## Sus scrofa XP_020921924.1, pigment epithelium-derived factor isoform X1

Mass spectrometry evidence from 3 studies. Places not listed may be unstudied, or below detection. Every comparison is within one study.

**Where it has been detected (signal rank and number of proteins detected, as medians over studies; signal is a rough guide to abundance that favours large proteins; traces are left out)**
maxillary alveolar bone  no. 13 of 430 (1 study)
mandibular alveolar bone  no. 15 of 400 (1 study)
skeletal muscle (thigh)  no. 510 of 1700 (1 study)
skeletal muscle (upper arm)  no. 530 of 1600 (1 study)
skeletal muscle  no. 560 of 1800 (2 studies, 360 to 750)
biceps femoris muscle  no. 540 of 910 (1 study)

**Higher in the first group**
DMD exon 52 deletion vs wild type, younger than 1 week — skeletal muscle of domestic pigs — 2.6× (n=4)